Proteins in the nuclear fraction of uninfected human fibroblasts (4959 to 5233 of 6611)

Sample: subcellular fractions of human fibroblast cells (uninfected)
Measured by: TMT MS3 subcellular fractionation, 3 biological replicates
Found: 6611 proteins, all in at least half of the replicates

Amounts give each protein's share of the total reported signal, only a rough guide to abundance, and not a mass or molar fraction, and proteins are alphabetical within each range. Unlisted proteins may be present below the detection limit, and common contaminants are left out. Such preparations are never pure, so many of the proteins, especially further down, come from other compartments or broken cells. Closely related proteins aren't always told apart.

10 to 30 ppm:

| Gene name | Protein name | Known location |
| --- | --- | --- |
| ABCB8 | Mitochondrial potassium channel ATP-binding subunit | mitochondrion |
| ABL2 | Tyrosine-protein kinase ABL2 | cytoplasm and cytoskeleton |
| ABLIM1 | Actin-binding LIM protein 1 | cytoplasm and cytoskeleton |
| ACACB | Acetyl-CoA carboxylase 2 | mitochondrion |
| ACAD10 | Acyl-CoA dehydrogenase family member 10 |  |
| ACAN | Aggrecan core protein | secreted and extracellular space |
| ACSS2 | Acetyl-coenzyme A synthetase, cytoplasmic | cytoplasm and cytosol |
| ADAMTSL1 | ADAMTS-like protein 1 | secreted and extracellular space |
| ADNP2 | Activity-dependent neuroprotector homeobox protein 2 | nucleus |
| AGA | N(4)-(beta-N-acetylglucosaminyl)-L-asparaginase | lysosome |
| ALKBH3 | Alpha-ketoglutarate-dependent dioxygenase alkB homolog 3 | nucleus and cytoplasm |
| ANKRD52 | Serine/threonine-protein phosphatase 6 regulatory ankyrin repeat subunit C |  |
| AP1S1 | AP-1 complex subunit sigma-1A | Golgi and cytoplasmic vesicle membrane |
| APPL1 | DCC-interacting protein 13-alpha | early endosome membrane and nucleus |
| ARHGEF6 | Rho guanine nucleotide exchange factor 6 | cell projection and lamellipodium |
| ARL13B | ADP-ribosylation factor-like protein 13B | cell projection and cilium membrane |
| ARL6IP4 | ADP-ribosylation factor-like protein 6-interacting protein 4 | nucleus and nucleolus |
| ARPIN | Arpin | cell projection and lamellipodium |
| ASF1B | Histone chaperone ASF1B | nucleus and cytoplasm |
| ATG3 | Ubiquitin-like-conjugating enzyme ATG3 | cytoplasm |
| ATG9A | Autophagy-related protein 9A | preautophagosomal structure membrane and cytoplasmic vesicle |
| ATP9B | Probable phospholipid-transporting ATPase IIB | Golgi |
| AVEN | Cell death regulator Aven | endomembrane system |
| B4GALT7 | Beta-1,4-galactosyltransferase 7 | Golgi |
| BCOR | BCL-6 corepressor | nucleus |
| BMI1 | Polycomb complex protein BMI-1 | nucleus and cytoplasm |
| BRAT1 | Integrator complex assembly factor BRAT1 | nucleus and cytoplasm |
| BRK1 | Protein BRICK1 | cytoplasm and cytoskeleton |
| BUD23 | 18S rRNA (guanine-N(7))-methyltransferase | nucleus and nucleoplasm |
| C18orf21 | UPF0711 protein C18orf21 |  |
| C2CD2 | C2 domain-containing protein 2 | membrane |
| C4A | Complement C4-A | secreted and synapse |
| CASP7 | Caspase-7 | cytoplasm and cytosol |
| CAVIN2 | Caveolae-associated protein 2 | cytoplasm and cytosol |
| CCDC9B | Coiled-coil domain-containing protein 9B |  |
| CCND1 | G1/S-specific cyclin-D1 | nucleus and cytoplasm |
| CDC25B | M-phase inducer phosphatase 2 | cytoplasm and cytoskeleton |
| CDK17 | Cyclin-dependent kinase 17 |  |
| CDR2L | Cerebellar degeneration-related protein 2-like |  |
| CHMP5 | Charged multivesicular body protein 5 | cytoplasm and cytosol |
| CISD3 | CDGSH iron-sulfur domain-containing protein 3, mitochondrial | mitochondrion |
| CLEC11A | C-type lectin domain family 11 member A | cytoplasm and secreted |
| CLSTN1 | Calsyntenin-1 | postsynaptic cell membrane and endoplasmic reticulum |
| CMC1 | COX assembly mitochondrial protein homolog | mitochondrion |
| CMC2 | COX assembly mitochondrial protein 2 homolog | mitochondrion |
| CMC4 | Cx9C motif-containing protein 4 | mitochondrion |
| CNOT8 | CCR4-NOT transcription complex subunit 8 | cytoplasm and nucleus |
| CNRIP1 | CB1 cannabinoid receptor-interacting protein 1 |  |
| COA3 | Cytochrome c oxidase assembly factor 3 homolog, mitochondrial | mitochondrion |
| COMMD2 | COMM domain-containing protein 2 | cytoplasm |
| COPS7B | COP9 signalosome complex subunit 7b | cytoplasm and nucleus |
| COX15 | Heme A synthase COX15 | mitochondrion |
| COX6A1 | Cytochrome c oxidase subunit 6A1, mitochondrial | mitochondrion |
| COX7A2 | Cytochrome c oxidase subunit 7A2, mitochondrial | mitochondrion |
| CPEB2 | Cytoplasmic polyadenylation element-binding protein 2 | cytoplasm |
| CRTC2 | CREB-regulated transcription coactivator 2 | cytoplasm and nucleus |
| CTBS | Di-N-acetylchitobiase | lysosome |
| CTSK | Cathepsin K | lysosome and secreted |
| CTU2 | Cytoplasmic tRNA 2-thiolation protein 2 | cytoplasm |
| CUL7 | Cullin-7 | cytoplasm and cytoskeleton |
| CXCL12 | Stromal cell-derived factor 1 | secreted |
| CXorf38 | Uncharacterized protein CXorf38 |  |
| CYTH3 | Cytohesin-3 | cytoplasm and cytosol |
| DCAF16 | DDB1- and CUL4-associated factor 16 | nucleus |
| DCAF7 | DDB1- and CUL4-associated factor 7 | cytoplasm and nucleus |
| DCK | Deoxycytidine kinase | nucleus |
| DCTN5 | Dynactin subunit 5 | cytoplasm and cytoskeleton |
| DDX19A | ATP-dependent RNA helicase DDX19A | cytoplasm and nucleus |
| DKK3 | Dickkopf-related protein 3 | secreted |
| DNAJC25 | DnaJ homolog subfamily C member 25 | membrane |
| DOK1 | Docking protein 1 | cytoplasm and nucleus |
| DPCD | Protein DPCD |  |
| DPF1 | Zinc finger protein neuro-d4 | cytoplasm and nucleus |
| DPY19L4 | Probable C-mannosyltransferase DPY19L4 | membrane |
| ELF2 | ETS-related transcription factor Elf-2 | nucleus |
| ELP3 | Elongator complex protein 3 | cytoplasm and nucleus |
| EMC10 | ER membrane protein complex subunit 10 | endoplasmic reticulum and secreted |
| EPC1 | Enhancer of polycomb homolog 1 | nucleus and cytoplasm |
| ERCC1 | DNA excision repair protein ERCC-1 | nucleus and cytoplasm |
| FAM107B | Protein FAM107B |  |
| FAM83D | Protein FAM83D | cytoplasm and cytoskeleton |
| FBXL20 | F-box/LRR-repeat protein 20 | cytoplasm |
| FBXO30 | F-box only protein 30 |  |
| FCGRT | IgG receptor FcRn large subunit p51 | cell membrane and endosome membrane |
| FERRY3 | Ferry endosomal RAB5 effector complex subunit 3 | cytoplasm and early endosome |
| FGD1 | FYVE, RhoGEF and PH domain-containing protein 1 | cytoplasm and cell projection |
| FITM2 | Acyl-coenzyme A diphosphatase FITM2 | endoplasmic reticulum |
| FLI1 | Friend leukemia integration 1 transcription factor | nucleus |
| FOCAD | Focadhesin | cell junction and focal adhesion |
| FOXRED1 | FAD-dependent oxidoreductase domain-containing protein 1 | mitochondrion |
| FTL | Ferritin light chain | cytoplasmic vesicle and autophagosome |
| FTSJ1 | tRNA (cytidine(32)/guanosine(34)-2'-O)-methyltransferase | cytoplasm and nucleus |
| FUCA1 | Tissue alpha-L-fucosidase | lysosome |
| FUNDC2 | FUN14 domain-containing protein 2 | mitochondrion and nucleus |
| GABARAPL2 | Gamma-aminobutyric acid receptor-associated protein-like 2 | cytoplasmic vesicle and autophagosome |
| GABPB1 | GA-binding protein subunit beta-1 | nucleus |
| GDAP1 | Ganglioside-induced differentiation-associated protein 1 | mitochondrion and cytoplasm |
| GLTP | Glycolipid transfer protein | cytoplasm |
| GMDS | GDP-mannose 4,6 dehydratase |  |
| GOLGA7 | Golgin subfamily A member 7 | Golgi |
| GORASP1 | Golgi reassembly-stacking protein 1 | Golgi and endoplasmic reticulum |
| GPATCH2 | G patch domain-containing protein 2 | nucleus and nucleolus |
| GPR107 | Protein GPR107 | cell membrane and Golgi |
| GTF2H4 | General transcription factor IIH subunit 4 | nucleus |
| HAUS4 | HAUS augmin-like complex subunit 4 | cytoplasm and cytoskeleton |
| HEG1 | Protein HEG homolog 1 | cell membrane and cell junction |
| HIF1AN | Hypoxia-inducible factor 1-alpha inhibitor | nucleus and cytoplasm |
| HSCB | Iron-sulfur cluster co-chaperone protein HscB | cytoplasm and mitochondrion |
| IBA57 | Iron-sulfur cluster assembly factor IBA57, mitochondrial | mitochondrion |
| IFT57 | Intraflagellar transport protein 57 homolog | cell projection and cilium |
| IGFBP3 | Insulin-like growth factor-binding protein 3 | secreted and nucleus |
| ING1 | Inhibitor of growth protein 1 | nucleus |
| ING3 | Inhibitor of growth protein 3 | nucleus |
| IRAK4 | Interleukin-1 receptor-associated kinase 4 | cytoplasm |
| IREB2 | Iron-responsive element-binding protein 2 | cytoplasm |
| IRF9 | Interferon regulatory factor 9 | cytoplasm and nucleus |
| JAGN1 | Protein jagunal homolog 1 | endoplasmic reticulum |
| KANSL3 | KAT8 regulatory NSL complex subunit 3 | nucleus and mitochondrion |
| KCTD18 | BTB/POZ domain-containing protein KCTD18 |  |
| KCTD9 | BTB/POZ domain-containing protein KCTD9 |  |
| KDM5C | Lysine-specific demethylase 5C | nucleus |
| KIF3A | Kinesin-like protein KIF3A | cytoplasm and cytoskeleton |
| KRIT1 | Krev interaction trapped protein 1 | cytoplasm and cytoskeleton |
| KTI12 | Protein KTI12 homolog |  |
| LAMTOR5 | Ragulator complex protein LAMTOR5 | lysosome and cytoplasm |
| LARP1B | La-related protein 1B |  |
| LDB1 | LIM domain-binding protein 1 | nucleus |
| LIPA | Lysosomal acid lipase/cholesteryl ester hydrolase | lysosome |
| LMBRD2 | G-protein coupled receptor-associated protein LMBRD2 | cell membrane |
| LPAR1 | Lysophosphatidic acid receptor 1 | cell surface and cell membrane |
| LRP10 | Low-density lipoprotein receptor-related protein 10 | membrane and coated pit |
| LRP12 | Low-density lipoprotein receptor-related protein 12 | membrane and coated pit |
| LSM1 | U6 snRNA-associated Sm-like protein LSm1 | cytoplasm and p-body |
| LXN | Latexin | cytoplasm |
| LYPLA2 | Acyl-protein thioesterase 2 | cytoplasm |
| MADD | MAP kinase-activating death domain protein | cell membrane and cytoplasm |
| MAEA | E3 ubiquitin-protein transferase MAEA | cytoplasm and nucleus |
| MAN1A1 | Mannosyl-oligosaccharide 1,2-alpha-mannosidase IA | Golgi |
| MAPKAP1 | Target of rapamycin complex 2 subunit MAPKAP1 | cell membrane and endoplasmic reticulum |
| MAPRE2 | Microtubule-associated protein RP/EB family member 2 | cytoplasm and cytoskeleton |
| MARCHF5 | E3 ubiquitin-protein ligase MARCHF5 | mitochondrion and endoplasmic reticulum |
| MARCHF6 | E3 ubiquitin-protein ligase MARCHF6 | endoplasmic reticulum |
| MED21 | Mediator of RNA polymerase II transcription subunit 21 | nucleus |
| MFSD10 | Major facilitator superfamily domain-containing protein 10 | nucleus and cell membrane |
| MIB2 | E3 ubiquitin-protein ligase MIB2 | cytoplasm and endosome |
| MLF2 | Myeloid leukemia factor 2 | cytoplasm and nucleus |
| MRPL18 | Large ribosomal subunit protein uL18m | mitochondrion |
| MRPL42 | Large ribosomal subunit protein mL42 | mitochondrion |
| MRTFB | Myocardin-related transcription factor B | nucleus |
| MSANTD2 | Myb/SANT-like DNA-binding domain-containing protein 2 |  |
| MSL1 | Male-specific lethal 1 homolog | nucleus and nucleoplasm |
| MSTO1 | Protein misato homolog 1 | mitochondrion and cytoplasm |
| MTERF3 | Transcription termination factor 3, mitochondrial | mitochondrion |
| MTF2 | Metal-response element-binding transcription factor 2 | nucleus |
| MTFR1 | Mitochondrial fission regulator 1 | mitochondrion |
| MTMR1 | Phosphatidylinositol-3-phosphate phosphatase MTMR1 | cell membrane and cytoplasm |
| MTMR12 | Myotubularin-related protein 12 | cytoplasm and sarcoplasmic reticulum |
| MYO15A | Unconventional myosin-XV | cell projection and stereocilium |
| N4BP1 | NEDD4-binding protein 1 | cytoplasm and cytosol |
| NAF1 | H/ACA ribonucleoprotein complex non-core subunit NAF1 | cytoplasm and nucleus |
| NAPRT | Nicotinate phosphoribosyltransferase | cytoplasm and cytosol |
| NBR1 | Next to BRCA1 gene 1 protein | cytoplasm and cytoplasmic vesicle |
| NCK2 | Cytoplasmic protein NCK2 | cytoplasm and endoplasmic reticulum |
| NDUFA11 | NADH dehydrogenase [ubiquinone] 1 alpha subcomplex subunit 11 | mitochondrion |
| NDUFAF5 | Arginine-hydroxylase NDUFAF5, mitochondrial | mitochondrion |
| NDUFB8 | NADH dehydrogenase [ubiquinone] 1 beta subcomplex subunit 8, mitochondrial | mitochondrion |
| NEK4 | Serine/threonine-protein kinase Nek4 | cell projection and cilium |
| NEK6 | Serine/threonine-protein kinase Nek6 | cytoplasm and nucleus |
| NFATC2IP | NFATC2-interacting protein | nucleus and cytoplasm |
| NGLY1 | Peptide-N(4)-(N-acetyl-beta-glucosaminyl)asparagine amidase | cytoplasm |
| NLRX1 | NLR family member X1 | mitochondrion |
| NME7 | Nucleoside diphosphate kinase homolog 7 | cytoplasm and cytoskeleton |
| NOTCH1 | Neurogenic locus notch homolog protein 1 | cell membrane and late endosome membrane |
| OSBPL11 | Oxysterol-binding protein-related protein 11 | late endosome membrane and Golgi |
| OSBPL6 | Oxysterol-binding protein-related protein 6 | cytoplasm and cytosol |
| OSGEP | tRNA N6-adenosine threonylcarbamoyltransferase | cytoplasm and nucleus |
| PCGF5 | Polycomb group RING finger protein 5 | nucleus and nucleoplasm |
| PDCD2 | Programmed cell death protein 2 | nucleus |
| PDCL | Phosducin-like protein | cell projection and cilium |
| PHC3 | Polyhomeotic-like protein 3 | nucleus |
| PI4K2B | Phosphatidylinositol 4-kinase type 2-beta | cytoplasm and cytosol |
| PIH1D1 | PIH1 domain-containing protein 1 | nucleus |
| PIK3R1 | Phosphatidylinositol 3-kinase regulatory subunit alpha |  |
| PIK3R2 | Phosphatidylinositol 3-kinase regulatory subunit beta |  |
| PLEKHO1 | Pleckstrin homology domain-containing family O member 1 | cell membrane and nucleus |
| PODXL | Podocalyxin | apical cell membrane and cell projection |
| POLD4 | DNA polymerase delta subunit 4 | nucleus |
| POLE3 | DNA polymerase epsilon subunit 3 | nucleus |
| PPCS | Phosphopantothenate--cysteine ligase |  |
| PPIP5K1 | Inositol hexakisphosphate and diphosphoinositol-pentakisphosphate kinase 1 | cytoplasm and cytosol |
| PRR14 | Proline-rich protein 14 | chromosome and nucleus |
| PSMF1 | Proteasome inhibitor PI31 subunit | cytoplasm and endoplasmic reticulum |
| PTX3 | Pentraxin-related protein PTX3 | secreted |
| QTRT2 | Queuine tRNA-ribosyltransferase accessory subunit 2 | cytoplasm and mitochondrion |
| R3HDM1 | R3H domain-containing protein 1 |  |
| RAB4A | Ras-related protein Rab-4A | membrane and cytoplasm |
| RAPGEF2 | Rap guanine nucleotide exchange factor 2 | cytoplasm and perinuclear region |
| RBCK1 | RanBP-type and C3HC4-type zinc finger-containing protein 1 |  |
| RBMX2 | RNA-binding motif protein, X-linked 2 | nucleus |
| RC3H2 | Roquin-2 | cytoplasm and p-body |
| RECQL4 | ATP-dependent DNA helicase Q4 | cytoplasm and nucleus |
| RELB | Transcription factor RelB | nucleus and cytoplasm |
| REPIN1 | DNA-binding protein REPIN1 | nucleus and cytoplasm |
| RILPL1 | RILP-like protein 1 | cytoplasm and cytosol |
| RNF31 | E3 ubiquitin-protein ligase RNF31 | cytoplasm |
| RPS19BP1 | Active regulator of SIRT1 | nucleus and nucleolus |
| S100A16 | Protein S100-A16 | nucleus and nucleolus |
| SAYSD1 | SAYSvFN domain-containing protein 1 | endoplasmic reticulum and cytoplasmic vesicle membrane |
| SCAP | Sterol regulatory element-binding protein cleavage-activating protein | endoplasmic reticulum and Golgi |
| SDC1 | Syndecan-1 | membrane and secreted |
| SEC22A | Vesicle-trafficking protein SEC22a | endoplasmic reticulum |
| SGPP1 | Sphingosine-1-phosphate phosphatase 1 | endoplasmic reticulum and cell membrane |
| SH3D19 | SH3 domain-containing protein 19 | cytoplasm and nucleus |
| SLC12A9 | Solute carrier family 12 member 9 | cell membrane and lysosome |
| SLC16A1 | Monocarboxylate transporter 1 | cell membrane and basolateral cell membrane |
| SLC16A7 | Monocarboxylate transporter 2 | cell membrane and basolateral cell membrane |
| SLC31A1 | High affinity copper uptake protein 1 | cell membrane and early endosome membrane |
| SLC9A7 | Sodium/hydrogen exchanger 7 | Golgi and recycling endosome membrane |
| SNX33 | Sorting nexin-33 | cytoplasm and cytosol |
| SOWAHC | Ankyrin repeat domain-containing protein SOWAHC |  |
| SPATA20 | Spermatogenesis-associated protein 20 | secreted |
| SPC24 | Kinetochore protein Spc24 | nucleus and chromosome |
| ST3GAL4 | CMP-N-acetylneuraminate-beta-galactosamide-alpha-2,3-sialyltransferase 4 | Golgi and secreted |
| STX17 | Syntaxin-17 | endoplasmic reticulum and smooth endoplasmic reticulum membrane |
| STX2 | Syntaxin-2 | membrane |
| STX3 | Syntaxin-3 | apical cell membrane and nucleus |
| TAF5L | TAF5-like RNA polymerase II p300/CBP-associated factor-associated factor 65 kDa subunit 5L | nucleus |
| TANGO6 | Transport and Golgi organization protein 6 homolog | membrane |
| TANK | TRAF family member-associated NF-kappa-B activator | cytoplasm |
| TCHP | Trichoplein keratin filament-binding protein | cytoplasm and cytoskeleton |
| TEX30 | Testis-expressed protein 30 |  |
| TFPI | Tissue factor pathway inhibitor | secreted and microsome membrane |
| THADA | tRNA (32-2'-O)-methyltransferase regulator THADA |  |
| THUMPD3 | tRNA (guanine(6)-N(2))-methyltransferase THUMP3 | cytoplasm |
| TM9SF1 | Transmembrane 9 superfamily member 1 | lysosome and cytoplasmic vesicle |
| TMEM205 | Transmembrane protein 205 | membrane |
| TMEM237 | Transmembrane protein 237 | membrane and cell projection |
| TMEM62 | Transmembrane protein 62 | membrane |
| TMOD1 | Tropomodulin-1 | cytoplasm and cytoskeleton |
| TNFRSF10A | Tumor necrosis factor receptor superfamily member 10A | cell membrane and membrane raft |
| TNIP1 | TNFAIP3-interacting protein 1 | cytoplasm and nucleus |
| TNRC18 | Trinucleotide repeat-containing gene 18 protein |  |
| TP53RK | EKC/KEOPS complex subunit TP53RK | cytoplasm and nucleus |
| TRAPPC4 | Trafficking protein particle complex subunit 4 | postsynaptic cell membrane and Golgi |
| TRIM2 | Tripartite motif-containing protein 2 | cytoplasm |
| TTC21B | Tetratricopeptide repeat protein 21B | cytoplasm and cytoskeleton |
| TTC28 | Tetratricopeptide repeat protein 28 | cytoplasm and cytoskeleton |
| TTC5 | Tetratricopeptide repeat protein 5 | nucleus and cytoplasm |
| TTI2 | TELO2-interacting protein 2 |  |
| TTPAL | Alpha-tocopherol transfer protein-like |  |
| TUSC3 | Dolichyl-diphosphooligosaccharide--protein glycosyltransferase subunit TUSC3 | endoplasmic reticulum |
| TWIST1 | Twist-related protein 1 | nucleus |
| UBE2J1 | Ubiquitin-conjugating enzyme E2 J1 | endoplasmic reticulum |
| UBE2J2 | Ubiquitin-conjugating enzyme E2 J2 | endoplasmic reticulum |
| UBE2L6 | Ubiquitin/ISG15-conjugating enzyme E2 L6 |  |
| UBE3B | Ubiquitin-protein ligase E3B | postsynaptic density |
| UBL7 | Ubiquitin-like protein 7 |  |
| UBR3 | E3 ubiquitin-protein ligase UBR3 | membrane |
| UBTD2 | Ubiquitin domain-containing protein 2 | cytoplasm |
| UCK2 | Uridine-cytidine kinase 2 |  |
| UNC5B | Netrin receptor UNC5B | cell membrane and membrane raft |
| UQCC2 | Ubiquinol-cytochrome c reductase complex assembly factor 2 | mitochondrion |
| USF1 | Upstream stimulatory factor 1 | nucleus |
| WASHC3 | WASH complex subunit 3 | early endosome |
| WBP2 | WW domain-binding protein 2 | cytoplasm and nucleus |
| WDR45B | WD repeat domain phosphoinositide-interacting protein 3 | preautophagosomal structure and lysosome |
| WDR6 | tRNA (34-2'-O)-methyltransferase regulator WDR6 | cytoplasm |
| WIPF1 | WAS/WASL-interacting protein family member 1 | cytoplasmic vesicle and cytoplasm |
| WIPI2 | WD repeat domain phosphoinositide-interacting protein 2 | preautophagosomal structure membrane |
| ZC3H12C | Probable ribonuclease ZC3H12C |  |
| ZCCHC3 | Zinc finger CCHC domain-containing protein 3 | cytoplasm |
| ZFPM2 | Zinc finger protein ZFPM2 | nucleus |
| ZFYVE9 | Zinc finger FYVE domain-containing protein 9 | cytoplasm and early endosome membrane |
| ZNF330 | Zinc finger protein 330 | nucleus and nucleolus |
| ZNF706 | Zinc finger protein 706 | cytoplasm and nucleus |